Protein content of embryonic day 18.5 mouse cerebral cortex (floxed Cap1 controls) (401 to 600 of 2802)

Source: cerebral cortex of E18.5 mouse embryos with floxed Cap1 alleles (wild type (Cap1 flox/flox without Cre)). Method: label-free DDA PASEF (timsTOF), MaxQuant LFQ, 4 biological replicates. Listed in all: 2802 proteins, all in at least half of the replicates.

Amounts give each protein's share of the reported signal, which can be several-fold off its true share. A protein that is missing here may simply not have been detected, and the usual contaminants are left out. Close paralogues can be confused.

| gene | protein name | abundance (%) | detected in |
| --- | --- | --- | --- |
| Btf3 | Transcription factor BTF3 | 0.044 | 4/4 |
| Acat2 | Acetyl-CoA acetyltransferase, cytosolic | 0.044 | 4/4 |
| Fyn | Tyrosine-protein kinase Fyn | 0.044 | 4/4 |
| Alb | Albumin | 0.044 | 4/4 |
| Atxn10 | Ataxin-10 | 0.044 | 4/4 |
| Gnaq | Guanine nucleotide-binding protein G(q) subunit alpha | 0.044 | 4/4 |
| Kars1 | Lysine--tRNA ligase | 0.044 | 4/4 |
| Eif3m | Eukaryotic translation initiation factor 3 subunit M | 0.044 | 4/4 |
| Calr | Calreticulin | 0.043 | 4/4 |
| Septin2 | Septin-2 | 0.043 | 4/4 |
| Atp6v1e1 | V-type proton ATPase subunit E 1 | 0.043 | 4/4 |
| Ahcy | Adenosylhomocysteinase | 0.043 | 4/4 |
| Naca | Nascent polypeptide-associated complex subunit alpha | 0.043 | 4/4 |
| Golga2 | Golgin subfamily A member 2 | 0.043 | 4/4 |
| Kif5c | Kinesin heavy chain isoform 5C | 0.043 | 4/4 |
| Rtcb | RNA-splicing ligase RtcB homolog | 0.043 | 4/4 |
| Atp6v1h | V-type proton ATPase subunit H | 0.043 | 4/4 |
| Nudc | Nuclear migration protein nudC | 0.043 | 4/4 |
| Vapa | Vesicle-associated membrane protein-associated protein A | 0.043 | 4/4 |
| Atp6v1a | V-type proton ATPase catalytic subunit A | 0.043 | 4/4 |
| Ncoa5 | Nuclear receptor coactivator 5 | 0.043 | 4/4 |
| Mcm5 | DNA replication licensing factor MCM5 | 0.043 | 4/4 |
| Sltm | SAFB-like transcription modulator | 0.042 | 4/4 |
| Pafah1b1 | Platelet-activating factor acetylhydrolase IB subunit beta | 0.042 | 4/4 |
| Macf1 | Microtubule-actin cross-linking factor 1, isoforms 1/2/3/4 | 0.042 | 4/4 |
| Ndufa12 | NADH dehydrogenase [ubiquinone] 1 alpha subcomplex subunit 12 | 0.042 | 4/4 |
| Dctn1 | Dynactin subunit 1 | 0.042 | 4/4 |
| Ganab | Neutral alpha-glucosidase AB | 0.042 | 4/4 |
| Dek | Protein DEK | 0.042 | 4/4 |
| Ssbp1 | Single-stranded DNA-binding protein, mitochondrial | 0.042 | 4/4 |
| RO60 | RNA-binding protein Ro60 | 0.042 | 4/4 |
| Clic4 | Chloride intracellular channel protein 4 | 0.042 | 4/4 |
| Mta2 | Metastasis-associated protein MTA2 | 0.042 | 4/4 |
| Cwc15 | Spliceosome-associated protein CWC15 homolog | 0.042 | 4/4 |
| Cct7 | T-complex protein 1 subunit eta | 0.042 | 4/4 |
| Bclaf1 | Bcl-2-associated transcription factor 1 | 0.041 | 4/4 |
| Hmga2 | High mobility group protein HMGI-C | 0.041 | 4/4 |
| Lrrc47 | Leucine-rich repeat-containing protein 47 | 0.041 | 4/4 |
| Hnrnpdl | Heterogeneous nuclear ribonucleoprotein D-like | 0.041 | 4/4 |
| Echs1 | Enoyl-CoA hydratase, mitochondrial | 0.041 | 4/4 |
| Hdac2 | Histone deacetylase 2 | 0.041 | 4/4 |
| Mthfd1 | C-1-tetrahydrofolate synthase, cytoplasmic | 0.041 | 4/4 |
| Tp53bp1 | TP53-binding protein 1 | 0.041 | 4/4 |
| Parp1 | Poly [ADP-ribose] polymerase 1 | 0.041 | 4/4 |
| Fxr2 | RNA-binding protein FXR2 | 0.041 | 4/4 |
| Clasp1 | CLIP-associating protein 1 | 0.041 | 4/4 |
| Hsdl1 | Inactive hydroxysteroid dehydrogenase-like protein 1 | 0.04 | 4/4 |
| Dkc1 | H/ACA ribonucleoprotein complex subunit DKC1 | 0.04 | 4/4 |
| Dynlt1 | Dynein light chain Tctex-type 1 | 0.04 | 4/4 |
| Rhoa | Transforming protein RhoA | 0.04 | 4/4 |
| Aars1 | Alanine--tRNA ligase, cytoplasmic | 0.04 | 4/4 |
| Trim3 | Tripartite motif-containing protein 3 | 0.04 | 4/4 |
| Ddx21 | Nucleolar RNA helicase 2 | 0.04 | 4/4 |
| Smpd4 | Sphingomyelin phosphodiesterase 4 | 0.04 | 4/4 |
| Ruvbl1 | RuvB-like 1 | 0.04 | 4/4 |
| Eif3g | Eukaryotic translation initiation factor 3 subunit G | 0.04 | 4/4 |
| Ruvbl2 | RuvB-like 2 | 0.04 | 4/4 |
| Snrpd2 | Small nuclear ribonucleoprotein Sm D2 | 0.04 | 4/4 |
| Hsd17b12 | Very-long-chain 3-oxoacyl-CoA reductase | 0.039 | 4/4 |
| Uqcrc1 | Cytochrome b-c1 complex subunit 1, mitochondrial | 0.039 | 4/4 |
| Alyref/Alyref2 | THO complex subunit 4 | 0.039 | 4/4 |
| Gpat4 | Glycerol-3-phosphate acyltransferase 4 | 0.039 | 4/4 |
| Mapk7 | Mitogen-activated protein kinase 7 | 0.039 | 3/4 |
| Srrt | Serrate RNA effector molecule homolog | 0.039 | 4/4 |
| Eif3a | Eukaryotic translation initiation factor 3 subunit A | 0.039 | 4/4 |
| Uqcrq | Cytochrome b-c1 complex subunit 8 | 0.039 | 4/4 |
| Cep170 | Centrosomal protein of 170 kDa | 0.039 | 4/4 |
| Rpl26 | Large ribosomal subunit protein uL24 | 0.039 | 4/4 |
| Rpl34 | Large ribosomal subunit protein eL34 | 0.039 | 4/4 |
| Tpm3/Tpm1 | Tropomyosin alpha-3 chain | 0.039 | 4/4 |
| Prmt1 | Protein arginine N-methyltransferase 1 | 0.039 | 4/4 |
| Snrnp200 | U5 small nuclear ribonucleoprotein 200 kDa helicase | 0.039 | 4/4 |
| Brd3 | Bromodomain-containing protein 3 | 0.038 | 4/4 |
| Chtop | Chromatin target of PRMT1 protein | 0.038 | 4/4 |
| Prdx5 | Peroxiredoxin-5, mitochondrial | 0.038 | 4/4 |
| Hacd3 | Very-long-chain (3R)-3-hydroxyacyl-CoA dehydratase 3 | 0.038 | 4/4 |
| Wdr1 | WD repeat-containing protein 1 | 0.038 | 4/4 |
| Pdia4 | Protein disulfide-isomerase A4 | 0.038 | 4/4 |
| Ddx46 | Probable ATP-dependent RNA helicase DDX46 | 0.038 | 4/4 |
| Rab6b | Ras-related protein Rab-6B | 0.038 | 4/4 |
| Map7d1 | MAP7 domain-containing protein 1 | 0.038 | 4/4 |
| Canx | Calnexin | 0.038 | 4/4 |
| Nudt21 | Cleavage and polyadenylation specificity factor subunit 5 | 0.038 | 4/4 |
| Ckap5 | Cytoskeleton-associated protein 5 | 0.038 | 4/4 |
| Hmgn1 | Non-histone chromosomal protein HMG-14 | 0.038 | 4/4 |
| Vps45 | Vacuolar protein sorting-associated protein 45 | 0.038 | 4/4 |
| Ppid | Peptidyl-prolyl cis-trans isomerase D | 0.038 | 4/4 |
| Ktn1 | Kinectin | 0.038 | 4/4 |
| Rpl12 | Large ribosomal subunit protein uL11 | 0.037 | 4/4 |
| Eif4h | Eukaryotic translation initiation factor 4H | 0.037 | 4/4 |
| Map1lc3b | Microtubule-associated protein 1 light chain 3 beta | 0.037 | 4/4 |
| Set | Protein SET | 0.037 | 4/4 |
| Ctnna2 | Catenin alpha-2 | 0.037 | 4/4 |
| Acin1 | Apoptotic chromatin condensation inducer in the nucleus | 0.037 | 4/4 |
| Rprd1b | Regulation of nuclear pre-mRNA domain-containing protein 1B | 0.037 | 4/4 |
| Safb | Scaffold attachment factor B1 | 0.037 | 4/4 |
| Sdha | Succinate dehydrogenase [ubiquinone] flavoprotein subunit, mitochondrial | 0.037 | 4/4 |
| Flna | Filamin-A | 0.037 | 4/4 |
| Rps23 | Small ribosomal subunit protein uS12 | 0.037 | 4/4 |
| Prps1 | Ribose-phosphate pyrophosphokinase 1 | 0.037 | 4/4 |
| Pygb | Glycogen phosphorylase, brain form | 0.037 | 4/4 |
| Nop56 | Nucleolar protein 56 | 0.037 | 4/4 |
| Cyb5r3 | NADH-cytochrome b5 reductase 3 | 0.037 | 4/4 |
| Rbm14 | RNA-binding protein 14 | 0.037 | 4/4 |
| Actr1a | Alpha-centractin | 0.037 | 4/4 |
| Rtn3 | Reticulon-3 | 0.037 | 4/4 |
| Thrap3 | Thyroid hormone receptor-associated protein 3 | 0.037 | 4/4 |
| Rab1b | Ras-related protein Rab-1B | 0.037 | 4/4 |
| Ppp1r8 | Nuclear inhibitor of protein phosphatase 1 | 0.036 | 4/4 |
| Arhgef7 | Rho guanine nucleotide exchange factor 7 | 0.036 | 4/4 |
| Ppp1ca | Serine/threonine-protein phosphatase PP1-alpha catalytic subunit | 0.036 | 4/4 |
| Cenpv | Centromere protein V | 0.036 | 4/4 |
| Sar1b | Small COPII coat GTPase SAR1B | 0.036 | 4/4 |
| Fam98b | Protein FAM98B | 0.036 | 4/4 |
| Got1 | Aspartate aminotransferase, cytoplasmic | 0.036 | 4/4 |
| Rps24 | Small ribosomal subunit protein eS24 | 0.036 | 4/4 |
| Tsnax | Translin-associated protein X | 0.036 | 4/4 |
| Upf2 | Regulator of nonsense transcripts 2 | 0.036 | 3/4 |
| Lin7c/Lin7a | Protein lin-7 homolog C | 0.036 | 4/4 |
| Mtap | S-methyl-5'-thioadenosine phosphorylase | 0.036 | 4/4 |
| Nbea | Neurobeachin | 0.036 | 4/4 |
| Pspc1 | Paraspeckle component 1 | 0.036 | 4/4 |
| Eif2s3x | Eukaryotic translation initiation factor 2 subunit 3, X-linked | 0.036 | 4/4 |
| Arpc2 | Actin-related protein 2/3 complex subunit 2 | 0.036 | 4/4 |
| Nrbp1 | Nuclear receptor-binding protein | 0.036 | 4/4 |
| Nolc1 | Nucleolar and coiled-body phosphoprotein 1 | 0.036 | 4/4 |
| Txnrd1 | Thioredoxin reductase 1, cytoplasmic | 0.036 | 4/4 |
| Nsfl1c | NSFL1 cofactor p47 | 0.036 | 4/4 |
| Usp47 | Ubiquitin carboxyl-terminal hydrolase 47 | 0.036 | 4/4 |
| Ctnnd1 | Catenin delta-1 | 0.035 | 4/4 |
| Gpc2 | Glypican-2 | 0.035 | 4/4 |
| G3bp2 | Ras GTPase-activating protein-binding protein 2 | 0.035 | 4/4 |
| Vdac2 | Non-selective voltage-gated ion channel VDAC2 | 0.035 | 4/4 |
| Larp1 | La-related protein 1 | 0.035 | 4/4 |
| Cops7b | COP9 signalosome complex subunit 7b | 0.035 | 4/4 |
| Rps21 | Small ribosomal subunit protein eS21 | 0.035 | 4/4 |
| Dnm1l | Dynamin-1-like protein | 0.035 | 4/4 |
| Cdv3 | Protein CDV3 | 0.035 | 4/4 |
| Gstm1 | Glutathione S-transferase Mu 1 | 0.035 | 4/4 |
| Psma7 | Proteasome subunit alpha type-7 | 0.035 | 4/4 |
| Slc25a3 | Solute carrier family 25 member 3 | 0.035 | 4/4 |
| Add1 | Alpha-adducin | 0.035 | 4/4 |
| Npepps | Puromycin-sensitive aminopeptidase | 0.035 | 4/4 |
| Srsf4 | Serine/arginine-rich splicing factor 4 | 0.035 | 4/4 |
| Coq8b | Atypical kinase COQ8B, mitochondrial | 0.035 | 4/4 |
| Pgk2 | Phosphoglycerate kinase 2 | 0.034 | 4/4 |
| Smarca5 | SWI/SNF-related matrix-associated actin-dependent regulator of chromatin subfamily A member 5 | 0.034 | 4/4 |
| Prep | Prolyl endopeptidase | 0.034 | 4/4 |
| Atxn2l | Ataxin-2-like protein | 0.034 | 4/4 |
| Snx3 | Sorting nexin-3 | 0.034 | 4/4 |
| Eif2s2 | Eukaryotic translation initiation factor 2 subunit 2 | 0.034 | 4/4 |
| Caprin1 | Caprin-1 | 0.034 | 4/4 |
| Eif1ax/Eif1a | Eukaryotic translation initiation factor 1A, X-chromosomal | 0.034 | 4/4 |
| Satb2 | DNA-binding protein SATB2 | 0.034 | 4/4 |
| Ccdc124 | Coiled-coil domain-containing protein 124 | 0.034 | 4/4 |
| Mtdh | Protein LYRIC | 0.034 | 4/4 |
| Api5 | Apoptosis inhibitor 5 | 0.033 | 4/4 |
| Hcfc1 | Host cell factor 1 | 0.033 | 4/4 |
| Nefm | Neurofilament medium polypeptide | 0.033 | 4/4 |
| Tagln3 | Transgelin-3 | 0.033 | 4/4 |
| Eif3d | Eukaryotic translation initiation factor 3 subunit D | 0.033 | 4/4 |
| Psmc1 | 26S proteasome regulatory subunit 4 | 0.033 | 4/4 |
| Immt | MICOS complex subunit Mic60 | 0.033 | 4/4 |
| Ptbp1 | Polypyrimidine tract-binding protein 1 | 0.033 | 4/4 |
| Yars1 | Tyrosine--tRNA ligase, cytoplasmic | 0.033 | 4/4 |
| Aco1 | Cytoplasmic aconitate hydratase | 0.033 | 4/4 |
| Ppa1 | Inorganic pyrophosphatase | 0.033 | 4/4 |
| Psmc5 | 26S proteasome regulatory subunit 8 | 0.033 | 4/4 |
| Cdc37 | Hsp90 co-chaperone Cdc37 | 0.033 | 4/4 |
| Arcn1 | Coatomer subunit delta | 0.033 | 4/4 |
| Atic | Bifunctional purine biosynthesis protein ATIC | 0.032 | 4/4 |
| Psma4 | Proteasome subunit alpha type-4 | 0.032 | 4/4 |
| Ppp2r2a | Serine/threonine-protein phosphatase 2A 55 kDa regulatory subunit B alpha isoform | 0.032 | 4/4 |
| Coro1c | Coronin-1C | 0.032 | 4/4 |
| Srp68 | Signal recognition particle subunit SRP68 | 0.032 | 4/4 |
| Ndufa9 | NADH dehydrogenase [ubiquinone] 1 alpha subcomplex subunit 9, mitochondrial | 0.032 | 4/4 |
| Nln | Neurolysin, mitochondrial | 0.032 | 4/4 |
| Dnajc7 | DnaJ homolog subfamily C member 7 | 0.032 | 4/4 |
| Rcc1 | Regulator of chromosome condensation | 0.032 | 4/4 |
| Prpf40a | Pre-mRNA-processing factor 40 homolog A | 0.032 | 4/4 |
| Cs | Citrate synthase, mitochondrial | 0.032 | 4/4 |
| Spast | Spastin | 0.032 | 3/4 |
| Rpl23 | Large ribosomal subunit protein uL14 | 0.032 | 4/4 |
| Snrpg | Small nuclear ribonucleoprotein G | 0.032 | 4/4 |
| Ap3d1 | AP-3 complex subunit delta-1 | 0.032 | 4/4 |
| Exoc2 | Exocyst complex component 2 | 0.032 | 4/4 |
| Psmb7 | Proteasome subunit beta type-7 | 0.032 | 4/4 |
| Pdha1 | Pyruvate dehydrogenase E1 component subunit alpha, somatic form, mitochondrial | 0.032 | 4/4 |
| Dnm3 | Dynamin-3 | 0.032 | 4/4 |
| Hdgfl2 | Hepatoma-derived growth factor-related protein 2 | 0.031 | 4/4 |
| Eftud2 | 116 kDa U5 small nuclear ribonucleoprotein component | 0.031 | 4/4 |
| Atat1 | Alpha-tubulin N-acetyltransferase 1 | 0.031 | 4/4 |
| Rpl22l1 | Ribosomal protein eL22-like 1 | 0.031 | 4/4 |
| Aldh18a1 | Delta-1-pyrroline-5-carboxylate synthase | 0.031 | 4/4 |
| Ddb1 | DNA damage-binding protein 1 | 0.031 | 4/4 |
| Tf | Serotransferrin | 0.031 | 4/4 |
| Bzw1 | eIF5-mimic protein 2 | 0.031 | 4/4 |
| Srrm1 | Serine/arginine repetitive matrix protein 1 | 0.031 | 4/4 |
| Nedd4 | E3 ubiquitin-protein ligase NEDD4 | 0.031 | 4/4 |
| Mtcl3 | Microtubule cross-linking factor 3 | 0.031 | 4/4 |